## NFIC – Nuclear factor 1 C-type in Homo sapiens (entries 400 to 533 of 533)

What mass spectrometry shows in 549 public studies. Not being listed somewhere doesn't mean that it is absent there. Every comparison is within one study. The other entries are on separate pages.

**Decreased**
- day 8 vs day 0 of neuronal induction, 2D culture — human ReNcell neural stem cells differentiated into neurons — 2.2x (n=2)
- day 18 vs day 0 of neuronal induction, 2D culture — human ReNcell neural stem cells differentiated into neurons — 2.3x (n=2)
- day 3 vs day 0 of neuronal induction, 3D culture — human ReNcell neural stem cells differentiated into neurons — 1.5x (n=2); this study has 2 more such comparisons
- miR-143 mimic vs scrambled control miRNA — primary human retinal endothelial cells — 1.9x (n=4)
- palbociclib 6 days vs 2 days — human RPE1 cells arrested in G1 with palbociclib — 1.6x (n=3)
- 10 µM TBBPA vs DMSO (8 days) — in vitro differentiated human SGBS adipocytes — 1.6x (n=4)
- 10 µM TBBPS vs DMSO (8 days) — in vitro differentiated human SGBS adipocytes — 1.5x (n=4)
- differentiated vs undifferentiated, wild type — human SH-SY5Y neuroblastoma cells — 1.9x (n=3)
- FT671 vs DMSO, undifferentiated — human SH-SY5Y neuroblastoma cells — 1.5x (n=3)
- differentiation for 10 days vs undifferentiated, wild type — human SH-SY5Y neuroblastoma cells — 2x (n=3)
- 7 days after wounding vs 1 day after wounding — full-thickness skin biopsies from leg wounds of healthy older adults — 1.6x (n=14)
- MZ1-resistant vs parental — human SUM159 breast cancer cells — 2x (n=4)
- Semliki Forest virus infection vs mock — human THP-1 cells — 1.6x (n=4)
- TBXT-inhibiting DARPin D4 vs control DARPin E3_5, both with non-targeting sgRNA — human UM-Chor1 chordoma cells expressing Cas9 — 1.5x (n=3)
- TA shRNA knockdown vs no knockdown, both with doxycycline for 9 days — human WaGa Merkel cell carcinoma cells — 1.9x (n=3)
- aging vs control — human WI-38 fibroblast cells — 2.2x

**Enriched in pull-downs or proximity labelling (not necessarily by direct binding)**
- ARNTL pull-down vs IgG, enzalutamide-resistant 42D cells — RIME pull-downs from human 42D enzalutamide-resistant prostate cancer cells — 4.1x (n=4)
- anti-SND1 pull-down vs IgG, SARS-CoV-2 infected cells — co-immunoprecipitations from human A549-ACE2 cells — 2.8x (n=2)
- modified AMANZI A RNA pull-down vs sense control RNA pull-down — RNA pull-downs from nuclear extract of human cultured cells — 3x (n=3)
- unmodified AMANZI A RNA pull-down vs sense control RNA pull-down — RNA pull-downs from nuclear extract of human cultured cells — 3.2x (n=3)
- LNA phosphorothioate SSO pull-down vs beads alone — streptavidin bead pull-downs from lysates of differentiated human KM571 muscle cells — quantified only in LNA SSO (n=3)
- 2'MOE phosphorothioate SSO pull-down vs beads alone — streptavidin bead pull-downs from lysates of differentiated human KM571 muscle cells — quantified only in 2'MOE SSO (n=3)
- tcDNA phosphorothioate SSO pull-down vs beads alone — streptavidin bead pull-downs from lysates of differentiated human KM571 muscle cells — quantified only in tcDNA SSO (n=3)
- tcDNA TSB-C1 pull-down vs beads alone — streptavidin bead pull-downs from lysates of differentiated human KM571 muscle cells — quantified only in tcDNA TSB-C1 (n=3)
- tcDNA TSB-T3 pull-down vs beads alone — streptavidin bead pull-downs from lysates of differentiated human KM571 muscle cells — quantified only in tcDNA TSB-T3 (n=3)
- BirA*-GR pull-down vs BirA* alone, both with dexamethasone — BioID streptavidin pull-downs of BirA*-GR from human Flp-In T-REx 293 cells vs streptavidin pull-downs of BirA* control from human Flp-In T-REx 293 cells — 8x (n=2)
- GFP-NRBP1 pull-down vs wild-type cells (no GFP), both treated with 0.5 M sorbitol for 30 min — anti-GFP pull-downs from human HEK293 cells — 2.2x (n=5, technical repeats)
- AMP-Rlig1 pull-down vs bead control, unstressed cells — pull-downs with recombinant AMP-Rlig1 from lysates of human HEK293 Rlig1-knockout cells vs pull-downs with beads alone from lysates of human HEK293 Rlig1-knockout cells — quantified only in AMP-Rlig1 (n=3)
- K57A-Rlig1 pull-down vs bead control, unstressed cells — pull-downs with recombinant K57A-Rlig1 from lysates of human HEK293 Rlig1-knockout cells vs pull-downs with beads alone from lysates of human HEK293 Rlig1-knockout cells — quantified only in K57A-Rlig1 (n=3)
- MAFG miniTurbo pull-down (DMSO) vs NLS-miniTurbo control — streptavidin pull-downs of biotinylated proteins from human HEK293T cells expressing miniTurbo fusions — quantified only in MAFG DMSO (n=2)
- ARNTL pull-down vs IgG, cells in FBS — RIME pull-downs from human LNCaP prostate cancer cells — 2.9x (n=4)
- ARNTL pull-down vs IgG, cells treated with enzalutamide for 48 h — RIME pull-downs from human LNCaP prostate cancer cells — 3.2x (n=4)
- FOXA1-BioID vs GFP-BioID — streptavidin pull-downs of BioID fusions from human LNCaP cells — 2.7x (n=3)
- anti-ER pull-down vs rabbit IgG, both DMSO-treated — RIME pull-downs from human MCF7 cells — quantified only in ER DMSO (n=4)
- IRF9-TurboID vs TurboID-GFP, both with IFN-α2 for 20 min — streptavidin pull-downs of biotinylated proteins from human MRC-5/hTERT lung fibroblasts expressing TurboID fusions — 13x (n=3)
- UVC-irradiated EdU-labelled vs non-irradiated EdU-labelled — anti-EdU/streptavidin pull-downs of repaired chromatin from hTert-immortalised human skin fibroblasts — 3.3x (n=3)
- BirA*-ZNF524 wild type vs BirA*-ZNF524 ZF2 mutant proximity labeling — streptavidin pull-downs of BirA*-ZNF524 from nuclear extracts of human U2OS cells — 2.1x (n=4)
- myc-BirA*-TLE1 proximity labelling vs myc-BirA* alone — streptavidin pull-downs from human U2OS cells expressing myc-BirA* constructs — quantified only in TLE1 bait (n=2)
- myc-BirA*-TLE3 proximity labelling vs myc-BirA* alone — streptavidin pull-downs from human U2OS cells expressing myc-BirA* constructs — quantified only in TLE3 bait (n=2)
- TurboID-Δ133p53α pull-down vs TurboID alone — streptavidin pull-downs from human U2OS Flp-In T-REx cells expressing TurboID fusions, induced with tetracycline for 24 h — quantified only in Δ133p53α (n=3)
- TurboID-Δ133p53β pull-down vs TurboID alone — streptavidin pull-downs from human U2OS Flp-In T-REx cells expressing TurboID fusions, induced with tetracycline for 24 h — quantified only in Δ133p53β (n=3)
- TurboID-Δ40p53α pull-down vs TurboID alone — streptavidin pull-downs from human U2OS Flp-In T-REx cells expressing TurboID fusions, induced with tetracycline for 24 h — quantified only in Δ40p53α (n=3)

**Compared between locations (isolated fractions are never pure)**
- primary adipocytes vs stromal vascular fraction — Homo sapiens — 2.3x lower (n=7)
- blood outgrowth endothelial cells vs umbilical vein endothelial cells, both untreated — Homo sapiens — 2.3x lower (n=3)
- nucleus vs cytosol, resting cells — Homo sapiens CD4+ T cells — 12x higher (n=3)
- isolated cerebral vessels vs bulk cortical tissue — cortical brain tissue of healthy adult humans — 3.2x higher (n=4)
- cultured fibroblasts vs cultured keratinocytes — Homo sapiens — 3.2x higher (n=5)
- fibroblasts vs iPSCs — Homo sapiens — 7.3x higher (n=3)
- foreskin fibroblasts vs H9 embryonic stem cells — Homo sapiens — 3.2x higher (n=3)
- foreskin fibroblasts vs HS980 embryonic stem cells — Homo sapiens — 7.2x higher (n=3)
- HCT116 vs HCT15 cells, both with BSA vehicle — Homo sapiens — 1.5x higher (n=6)
- nuclear fraction vs cytoplasmic fraction — Homo sapiens HEK293F cells — quantified only in nucleus input (n=4)
- hepatic stellate cells vs hepatocytes — Homo sapiens — 3.1x lower (n=3)
- HT-29 cells vs iPSCs — Homo sapiens — 5.6x higher (n=3)
- liver sinusoidal endothelial cells vs hepatocytes — Homo sapiens — 3.3x lower (n=3)
- MoVes vs small EVs — extracellular vesicles from human MDA-MB-231 breast cancer cells — 2x lower (n=3)
- hSYN1::dTomato+ neurons vs SOX2::EGFP+ progenitors at day 90 — Homo sapiens — 1.7x lower (n=3)
- hSYN1::dTomato+ neurons vs SOX2::EGFP+ progenitors at day 120 — Homo sapiens — 1.4x lower (n=3)
- ductal organoids vs exocrine tissue — Homo sapiens — 3.4x lower (n=2)
- islets vs exocrine tissue, non-pregnant — Homo sapiens — 2x lower (n=6)
- PC3 vs 22RV1 cells, both vehicle controls in full medium — Homo sapiens — 2.7x higher (n=2)
- RKO cells vs iPSCs — Homo sapiens — 8.1x higher (n=3)
- fibroblast-like synoviocytes vs mesenchymal stromal cells — Homo sapiens — 4x higher (n=5)
- whole adipose tissue vs stromal vascular fraction — Homo sapiens — 1.7x lower (n=7)

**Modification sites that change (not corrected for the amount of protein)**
- K280 acetylation (P08651): MS-275 (3 µM, 6 h) vs untreated — human HAP1 cells — 1.5x higher (n=3)
- K280 acetylation (P08651): MS-275 (3 µM, 24 h) vs untreated — human HAP1 cells — 1.5x higher (n=3)
- K280 acetylation (P08651): HDAC2 knockout with catalytically inactive HDAC2 vs wild type — human HAP1 cells — 1.8x higher (n=3)
- S194 phosphorylation (P08651): cisplatin for 24 h vs untreated, V5-CT45 cells — human OVCAR5 ovarian cancer cells — 5.9x higher (n=4)
- S194 phosphorylation (P08651): okadaic acid vs untreated — human retinal pigment epithelial cells — 1.5x lower (n=3)
- S194 phosphorylation (P08651): DYRK1B-SFB overexpression (doxycycline, 36 h) vs DYRK1B control line — human RPE1 epithelial cells — 1.3x lower (n=2)
- S273 phosphorylation (P08651): 10% serum (10 min) vs untreated — human cardiac myocytes (HCM) in culture — 11x higher (n=4)
- S273 phosphorylation (P08651): 10% serum (10 min) vs untreated — human HaCaT cells — 110x higher (n=4)
- S273 phosphorylation (P08651): vvDD-IL2 vaccinia virus infection vs mock — human PANC-1 pancreatic carcinoma cells — 1.6x higher (n=4)
- S273 phosphorylation (P08651): DYRK1A(WT)-SFB overexpression vs parental — human RPE-1 retinal pigment epithelial cells — 2.1x lower (n=4)
- S273 phosphorylation (P08651): kinase-dead DYRK1A(K188R)-SFB vs wild-type DYRK1A-SFB overexpression — human RPE-1 retinal pigment epithelial cells — 2.2x higher (n=4)
- S275 phosphorylation (P08651): brigatinib (2.5 µM, 24 h) vs untreated — human OVCAR-8 ovarian cancer cells — 2.4x lower (n=3)
- S275 phosphorylation (P08651): vvDD-IL2 vaccinia virus infection vs mock — human PANC-1 pancreatic carcinoma cells — 3.9x higher (n=4)
- S275 phosphorylation (P08651): copanlisib plus subasumstat (24 h) vs vehicle control (24 h) — human pancreatic ductal adenocarcinoma cells — 1.6x higher (n=3)
- S276 phosphorylation (P08651): vvDD-IL2 vaccinia virus infection vs mock — human PANC-1 pancreatic carcinoma cells — 2x higher (n=4)
- S276 phosphorylation (P08651): DYRK1A(WT)-SFB overexpression vs parental — human RPE-1 retinal pigment epithelial cells — 1.6x lower (n=4)
- S276 phosphorylation (P08651): kinase-dead DYRK1A(K188R)-SFB vs wild-type DYRK1A-SFB overexpression — human RPE-1 retinal pigment epithelial cells — 2.1x higher (n=4)
- S277 phosphorylation (P08651): MRTX1257 (24 h) vs DMSO — human MIA PaCa-2 pancreatic cancer cells — 2x lower (n=4)
- S277 phosphorylation (P08651): vvDD-IL2 vaccinia virus infection vs mock — human PANC-1 pancreatic carcinoma cells — 2.2x higher (n=4)
- S277 phosphorylation (P08651): copanlisib plus subasumstat (24 h) vs vehicle control (24 h) — human pancreatic ductal adenocarcinoma cells — 1.9x lower (n=3)
- S277 phosphorylation (P08651): DYRK1B-SFB overexpression (doxycycline, 36 h) vs DYRK1B control line — human RPE1 epithelial cells — 1.3x lower (n=2)
- S279 phosphorylation (P08651): vvDD-IL2 vaccinia virus infection vs mock — human PANC-1 pancreatic carcinoma cells — 1.5x higher (n=4)
- S279 phosphorylation (P08651): copanlisib plus subasumstat (24 h) vs vehicle control (24 h) — human pancreatic ductal adenocarcinoma cells — 1.7x higher (n=3)
- S279 phosphorylation (P08651): okadaic acid vs untreated — human retinal pigment epithelial cells — 1.5x higher (n=3)
- S305 phosphorylation (P08651): MRTX1257 (24 h) vs DMSO — human NCI-H358 lung cancer cells — 1.5x higher (n=4)
- S305 phosphorylation (P08651): differentiated adipocytes (solvent) vs preadipocytes — differentiated human SGBS adipocytes at day 12 vs human SGBS preadipocytes — 3.7x higher (n=4)
- S322 phosphorylation (P08651): MRTX1257 (24 h) vs DMSO — human MIA PaCa-2 pancreatic cancer cells — 1.4x lower (n=4)
- S322 phosphorylation (P08651): vvDD-IL2 vaccinia virus infection vs mock — human PANC-1 pancreatic carcinoma cells — 1.4x lower (n=4)
- S323 phosphorylation (P08651): hypoxia and glucose deprivation vs normoxia and glucose-replete — human 5637 bladder cancer cells — 1.9x lower (n=3)
- S323 phosphorylation (P08651): 10% serum (10 min) vs untreated — human cardiac myocytes (HCM) in culture — 1.5x higher (n=4)
- S323 phosphorylation (P08651): MRTX1257 (24 h) vs DMSO — human MIA PaCa-2 pancreatic cancer cells — 1.4x lower (n=4)
- S323 phosphorylation (P08651): cisplatin for 24 h vs untreated, V5 control cells — human OVCAR5 ovarian cancer cells — 2.3x lower (n=4)
- S323 phosphorylation (P08651): cisplatin for 24 h vs untreated, V5-CT45 cells — human OVCAR5 ovarian cancer cells — 2.4x lower (n=4)
- S323 phosphorylation (P08651): vvDD-IL2 vaccinia virus infection vs mock — human PANC-1 pancreatic carcinoma cells — 1.4x lower (n=4)
- S323 phosphorylation (P08651): DYRK1B-SFB overexpression (doxycycline, 36 h) vs DYRK1B control line — human RPE1 epithelial cells — 1.7x lower (n=2)
- S323 phosphorylation (P08651): SCF (8 min) vs untreated — human skin-derived mast cells cultured from skin — 2.1x higher (n=3)
- S323 phosphorylation (P08651): SCF (30 min) vs untreated — human skin-derived mast cells cultured from skin — 2x higher (n=3)
- S323 phosphorylation (P08651): SCF (8 min) vs untreated — human skin-derived mast cells cultured from foreskin tissue — 2.1x higher (n=3)
- S323 phosphorylation (P08651): SCF (30 min) vs untreated — human skin-derived mast cells cultured from foreskin tissue — 2x higher (n=3)
- S323 phosphorylation (P08651): hypoxia and glucose deprivation vs normoxia and glucose-replete — human T24 bladder cancer cells — 1.9x lower (n=3)
- S323 phosphorylation (P08651): 10 µM L41 (72 h) vs untreated — human U251 glioblastoma cells — 1.5x higher (n=4)
- S333 phosphorylation (P08651): 10% serum (10 min) vs untreated — human cardiac myocytes (HCM) in culture — 1.7x lower (n=4)
- S333 phosphorylation (P08651): monkeypox virus infection (24 h) vs mock — human foreskin fibroblast HFF-1 cells — 3.3x lower (n=5)
- S333 phosphorylation (P08651): cisplatin for 24 h vs untreated, V5-CT45 cells — human OVCAR5 ovarian cancer cells — 3.6x higher (n=4)
- S333 phosphorylation (P08651): DYRK1B-SFB overexpression (doxycycline, 36 h) vs DYRK1B control line — human RPE1 epithelial cells — 1.6x lower (n=2)
- S333 phosphorylation (P08651): differentiated adipocytes (solvent) vs preadipocytes — differentiated human SGBS adipocytes at day 12 vs human SGBS preadipocytes — 1.9x higher (n=4)
- S333 phosphorylation (P08651): LB-100 (4 µM, 12 h) vs untreated — human SW-480 colorectal adenocarcinoma cells — 2.6x lower (n=4)
- S337 phosphorylation (P08651): CT45 siRNA vs control siRNA, untreated — human 59M ovarian cancer cells — 4.5x higher (n=4)
- S337 phosphorylation (P08651): HBSS starvation (1 h) vs fed DMEM — human A549 cells — 4x lower (n=6)
- S337 phosphorylation (P08651): rapamycin (1 h) vs untreated in DMEM — human A549 cells — 2.4x lower (n=6)
- S337 phosphorylation (P08651): okadaic acid vs untreated — human retinal pigment epithelial cells — 1.8x higher (n=3)
- S339 phosphorylation (P08651): osimertinib-resistant AZR3 vs sensitive parental, both treated with 50 nM osimertinib for 1 h — human H1975 lung adenocarcinoma cells — 1.8x lower (n=3)
- S339 phosphorylation (P08651): osimertinib-resistant AZR4 vs sensitive parental, both treated with 50 nM osimertinib for 1 h — human H1975 lung adenocarcinoma cells — 1.8x lower (n=3)
- S339 phosphorylation (P08651): MRTX1257 (24 h) vs DMSO — human NCI-H358 lung cancer cells — 1.3x higher (n=4)
- S339 phosphorylation (P08651): monkeypox virus infection (24 h) vs mock — human foreskin fibroblast HFF-1 cells — 2.9x lower (n=5)
- S339 phosphorylation (P08651): DYRK1A(WT)-SFB overexpression vs parental — human RPE-1 retinal pigment epithelial cells — 1.5x lower (n=4)
- S339 phosphorylation (P08651): kinase-dead DYRK1A(K188R)-SFB vs wild-type DYRK1A-SFB overexpression — human RPE-1 retinal pigment epithelial cells — 1.5x higher (n=4)
- S339 phosphorylation (P08651): differentiated adipocytes (solvent) vs preadipocytes — differentiated human SGBS adipocytes at day 12 vs human SGBS preadipocytes — 1.7x higher (n=4)
- S339 phosphorylation (P08651): LB-100 (4 µM, 12 h) vs untreated — human SW-480 colorectal adenocarcinoma cells — 2.3x lower (n=4)
- S343 phosphorylation (P08651): hypoxia and glucose deprivation vs normoxia and glucose-replete — human 5637 bladder cancer cells — 3x lower (n=3)
- S343 phosphorylation (P08651): HBSS starvation (1 h) vs fed DMEM — human A549 cells — 2x lower (n=6)
- S343 phosphorylation (P08651): 10% serum (10 min) vs untreated — human cardiac myocytes (HCM) in culture — 1.9x higher (n=4)
- S343 phosphorylation (P08651): monkeypox virus infection (24 h) vs mock — human foreskin fibroblast HFF-1 cells — 4.6x lower (n=5)
- S343 phosphorylation (P08651): vvDD-IL2 vaccinia virus infection vs mock — human PANC-1 pancreatic carcinoma cells — 1.3x lower (n=4)
- S343 phosphorylation (P08651): DYRK1A(WT)-SFB overexpression vs parental — human RPE-1 retinal pigment epithelial cells — 1.9x lower (n=4)
- S343 phosphorylation (P08651): differentiated adipocytes (solvent) vs preadipocytes — differentiated human SGBS adipocytes at day 12 vs human SGBS preadipocytes — 1.5x higher (n=4)
- S366 phosphorylation (P08651): 10% serum (10 min) vs untreated — human cardiac myocytes (HCM) in culture — 110x higher (n=4)
- S477 phosphorylation (P08651): cisplatin for 24 h vs untreated, V5-CT45 cells — human OVCAR5 ovarian cancer cells — quantified only in CT45 cisplatin 24h (n=4)
- S487 phosphorylation (P08651): brigatinib (2.5 µM, 24 h) vs untreated — human OVCAR-8 ovarian cancer cells — 2.3x lower (n=3)
- S487 phosphorylation (P08651): copanlisib plus subasumstat (24 h) vs vehicle control (24 h) — human pancreatic ductal adenocarcinoma cells — 1.8x lower (n=3)